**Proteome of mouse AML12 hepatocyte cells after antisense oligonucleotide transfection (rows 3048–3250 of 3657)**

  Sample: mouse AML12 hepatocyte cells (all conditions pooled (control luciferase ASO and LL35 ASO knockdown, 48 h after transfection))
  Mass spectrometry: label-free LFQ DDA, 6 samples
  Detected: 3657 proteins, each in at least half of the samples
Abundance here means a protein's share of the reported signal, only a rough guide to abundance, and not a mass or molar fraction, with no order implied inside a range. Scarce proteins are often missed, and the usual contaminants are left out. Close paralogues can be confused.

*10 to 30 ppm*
  AP2-associated protein kinase 1 (Aak1)
  Aftiphilin (Aftph)
  A-kinase anchor protein 13 (Akap13)
  Ankyrin repeat domain-containing protein 17 (Ankrd17)
  Adenine nucleotide translocase lysine N-methyltransferase (Antkmt)
  AP-3 complex subunit sigma-1 (Ap3s1)
  Brefeldin A-inhibited guanine nucleotide-exchange protein 2 (Arfgef2)
  Armadillo repeat-containing protein 8 (Armc8)
  Aspartyl/asparaginyl beta-hydroxylase (Asph)
  Cysteine protease ATG4B (Atg4b)
  Protein bicaudal C homolog 1 (Bicc1)
  Bromodomain PHD finger transcription factor splice variant (Bptf)
  Bromodomain-containing protein 2 (Brd2)
  Translation initiation factor eIF2 assembly protein (Cdc123)
  Cell division cycle protein 16 homolog (Cdc16)
  Cell division cycle protein 23 homolog (Cdc23)
  Cyclin-dependent kinase 2 (Cdk2)
  CDKN2AIP N-terminal-like protein (Cdkn2aipnl)
  Cholesin (Chlsn)
  Cap-specific mRNA (nucleoside-2'-O-)-methyltransferase 1 (Cmtr1)
  Protein canopy homolog 4 (Cnpy4)
  Conserved oligomeric Golgi complex subunit 2 (Cog2)
  Protein CREG1 (Creg1)
  Cleavage stimulation factor subunit 3 (Cstf3)
  CTP synthase 2 (Ctps2)
  Pro-cathepsin H (Ctsh)
  Spliceosome-associated protein CWC15 homolog (Cwc15)
  Cytohesin-2 (Cyth2)
  DDRGK domain-containing protein 1 (Ddrgk1)
  ATP-dependent RNA helicase DDX51 (Ddx51)
  ATP-dependent RNA helicase DDX54 (Ddx54)
  Deoxyribose-phosphate aldolase (Dera)
  Disks large-associated protein 4 (Dlgap4)
  Disks large-associated protein 5 (Dlgap5)
  Dynein axonemal assembly factor 5 (Dnaaf5)
  Dedicator of cytokinesis protein 1 (Dock1)
  Dipeptidyl peptidase 9 (Dpp9)
  Dual specificity protein phosphatase 12 (Dusp12)
  EH domain-containing protein 2 (Ehd2)
  Eukaryotic translation initiation factor 2D (Eif2d)
  EARP and GARP complex-interacting protein 1 (Eipr1)
  ER membrane protein complex subunit 2 (Emc2)
  Enolase-phosphatase E1 (Enoph1)
  Bifunctional epoxide hydrolase 2 (Ephx2)
  GTPase Era, mitochondrial (Eral1)
  Ecotropic viral integration site 5 protein (Evi5)
  Exocyst complex component 2 (Exoc2)
  Exocyst complex component 3 (Exoc3)
  FAS-associated factor 1 (Faf1)
  Protein FAM91A1 (Fam91a1)
  Peptidyl-prolyl cis-trans isomerase FKBP9 (Fkbp9)
  Hepatocyte nuclear factor 3-beta (Foxa2)
  FERM domain-containing protein 4A (Frmd4a)
  Fucose mutarotase (Fuom)
  N-acetylgalactosamine kinase (Galk2)
  Grancalcin (Gca)
  Glomulin (Glmn)
  Mannose-1-phosphate guanylyltransferase regulatory subunit alpha (Gmppa)
  G-rich sequence factor 1 (Grsf1)
  Glutathione S-transferase A1 (Gsta1/Gsta2)
  General transcription factor IIE subunit 1 (Gtf2e1)
  High mobility group protein 20A (Hmg20a)
  Homer protein homolog 3 (Homer3)
  Hydroxypyruvate isomerase (Hyi)
  Intercellular adhesion molecule 1 (Icam1)
  U3 small nucleolar ribonucleoprotein protein IMP4 (Imp4)
  Integrator complex subunit 4 (Ints4)
  Importin-11 (Ipo11)
  Immunity-related GTPase family Q protein (Irgq)
  Pre-mRNA-splicing factor ISY1 homolog (Isy1)
  Integrin alpha-V (Itgav)
  Lysine-specific histone demethylase 1A (Kdm1a)
  Kinesin-like protein KIF21A (Kif21a)
  Kinesin-like protein KIFC3 (Kifc3)
  Protein KTI12 homolog (Kti12)
  Laminin subunit alpha-5 (Lama5)
  Glutathione S-transferase LANCL1 (Lancl1)
  Probable leucine--tRNA ligase, mitochondrial (Lars2)
  DNA ligase 3 (Lig3)
  Endoplasmic reticulum junction formation protein lunapark (Lnpk)
  m-AAA protease-interacting protein 1, mitochondrial (Maip1)
  Epididymis-specific alpha-mannosidase (Man2b2)
  Mitogen-activated protein kinase kinase kinase 2 (Map3k2)
  Mediator of RNA polymerase II transcription subunit 14 (Med14)
  7SK snRNA methylphosphate capping enzyme (Mepce)
  eEF1A lysine and N-terminal methyltransferase (Mettl13)
  Major facilitator superfamily domain-containing protein 10 (Mfsd10)
  MICOS complex subunit MIC13 (Micos13)
  Myeloid leukemia factor 2 (Mlf2)
  Mixed lineage kinase domain-like protein (Mlkl)
  Maestro heat-like repeat-containing protein family member 1 (Mroh1)
  Large ribosomal subunit protein uL1m (Mrpl1)
  Large ribosomal subunit protein uL23m (Mrpl23)
  Large ribosomal subunit protein mL38 (Mrpl38)
  Large ribosomal subunit protein mL41 (Mrpl41)
  Large ribosomal subunit protein mL45 (Mrpl45)
  Small ribosomal subunit protein mS40 (Mrps18b)
  Mevalonate kinase (Mvk)
  Unconventional myosin-Id (Myo1d)
  N-alpha-acetyltransferase 30 (Naa30)
  Neutral cholesterol ester hydrolase 1 (Nceh1)
  Arginine-hydroxylase NDUFAF5, mitochondrial (Ndufaf5)
  Negative elongation factor D (Nelfcd)
  Nuclear transcription factor Y subunit alpha (Nfya)
  NF-kappa-B-repressing factor (Nkrf)
  Nucleolar protein 10 (Nol10)
  Nucleolar protein 8 (Nol8)
  Nucleolar protein 9 (Nop9)
  Glucocorticoid receptor (Nr3c1)
  ADP-ribose pyrophosphatase, mitochondrial (Nudt9)
  Protein numb homolog (Numb)
  Serine/threonine-protein kinase PAK 1 (Pak1)
  Protein PALS1 (Pals1)
  Poly(A) polymerase alpha (Papola)
  InaD-like protein (Patj)
  PCI domain-containing protein 2 (Pcid2)
  Pericentrin (Pcnt)
  [Pyruvate dehydrogenase (acetyl-transferring)] kinase isozyme 3, mitochondrial (Pdk3)
  PDZ and LIM domain protein 2 (Pdlim2)
  3-phosphoinositide-dependent protein kinase 1 (Pdpk1)
  PH-interacting protein (Phip)
  14 kDa phosphohistidine phosphatase (Phpt1)
  Phosphatidylinositol 5-phosphate 4-kinase type-2 alpha (Pip4k2a)
  Type 2 phosphatidylinositol 4,5-bisphosphate 4-phosphatase (Pip4p2)
  Serine/threonine-protein phosphatase 2A 56 kDa regulatory subunit alpha isoform (Ppp2r5a)
  Serine/threonine-protein phosphatase 6 regulatory subunit 1 (Ppp6r1)
  Peptidylprolyl isomerase domain and WD repeat-containing protein 1 (Ppwd1)
  cAMP-dependent protein kinase type II-beta regulatory subunit (Prkar2b)
  Prolyl-tRNA synthetase associated domain-containing protein 1 (Prorsd1)
  Prothymosin alpha (Ptma)
  Tyrosine-protein phosphatase non-receptor type 6 (Ptpn6)
  Pumilio homolog 2 (Pum2)
  UPF0488 protein C8orf33 homolog (Q3U6N9)
  Ras-related protein Rab-12 (Rab12)
  Rab3 GTPase-activating protein catalytic subunit (Rab3gap1)
  Ran-binding protein 9 (Ranbp9)
  Probable RNA-binding protein 19 (Rbm19)
  RNA-binding protein 34 (Rbm34)
  Retinol dehydrogenase 11 (Rdh11)
  ATP-dependent DNA helicase Q1 (Recql)
  Telomere-associated protein RIF1 (Rif1)
  Ribonuclease H2 subunit B (Rnaseh2b)
  E3 ubiquitin-protein ligase RNF114 (Rnf114)
  E3 ubiquitin-protein ligase RNF126 (Rnf126)
  E3 ubiquitin-protein ligase RNF14 (Rnf14)
  E3 ubiquitin-protein ligase RNF181 (Rnf181)
  Ribonuclease P protein subunit p25-like protein (Rpp25l)
  Regulation of nuclear pre-mRNA domain-containing protein 1A (Rprd1a)
  Ras suppressor protein 1 (Rsu1)
  RNA 3'-terminal phosphate cyclase (RtcA)
  RNA polymerase-associated protein RTF1 homolog (Rtf1)
  Selenide, water dikinase 2 (Sephs2)
  SH3 domain-binding protein 4 (Sh3bp4)
  SHC-transforming protein 1 (Shc1)
  Suppressor of IKBKE 1 (Sike1)
  Superkiller complex protein 2 (Skic2)
  Pre-mRNA-splicing factor SLU7 (Slu7)
  Ribosome biogenesis protein SLX9 homolog (Slx9)
  Sphingomyelin phosphodiesterase 2 (Smpd2)
  Sphingomyelin phosphodiesterase 4 (Smpd4)
  Cytospin-A (Specc1l)
  S1 RNA-binding domain-containing protein 1 (Srbd1)
  SLIT-ROBO Rho GTPase-activating protein 2 (Srgap2)
  Sulfotransferase 2B1 (Sult2b1)
  SUN domain-containing protein 2 (Sun2)
  Nesprin-1 (Syne1)
  Synergin gamma (Synrg)
  Serine/threonine-protein kinase TAO3 (Taok3)
  Transducin beta-like protein 2 (Tbl2)
  Tuftelin-interacting protein 11 (Tfip11)
  tRNA (32-2'-O)-methyltransferase regulator THADA (Thada)
  Thiamine-triphosphatase (Thtpa)
  Mitochondrial import inner membrane translocase subunit Tim29 (Timm29)
  Triple functional domain protein (Trio)
  Hamartin (Tsc1)
  Tetratricopeptide repeat protein 33 (Ttc33)
  UDP-N-acetylhexosamine pyrophosphorylase (Uap1)
  Ubiquitin conjugation factor E4 A (Ube4a)
  UBX domain-containing protein 6 (Ubxn6)
  UPF3 regulator of nonsense transcripts homolog B (yeast) (Upf3b)
  Ubiquinol-cytochrome c reductase complex assembly factor 2 (Uqcc2)
  Ubiquitin carboxyl-terminal hydrolase 8 (Usp8)
  Valine--tRNA ligase, mitochondrial (Vars2)
  Protein virilizer homolog (Virma)
  Intermembrane lipid transfer protein VPS13A (Vps13a)
  Vacuolar protein sorting-associated protein 16 homolog (Vps16)
  Vacuolar protein sorting-associated protein 26B (Vps26b)
  Wings apart-like protein homolog (Wapl)
  WASH complex subunit 1 (Washc1)
  WD repeat-containing protein 13 (Wdr13)
  WD repeat-containing protein 26 (Wdr26)
  WD repeat-containing protein 44 (Wdr44)
  WD repeat-containing protein 70 (Wdr70)
  WD repeat-containing protein 89 (Wdr89)
  WD repeat domain phosphoinositide-interacting protein 2 (Wipi2)
  Pre-mRNA-splicing factor SYF1 (Xab2)
  Xanthine dehydrogenase/oxidase (Xdh)
  Exportin-6 (Xpo6)
  YLP motif-containing protein 1 (Ylpm1)
  Palmitoyltransferase ZDHHC13 (Zdhhc13)
  Zinc finger protein 384 (Zfp384)
  Zinc finger Ran-binding domain-containing protein 2 (Zranb2)
  Centromere/kinetochore protein zw10 homolog (Zw10)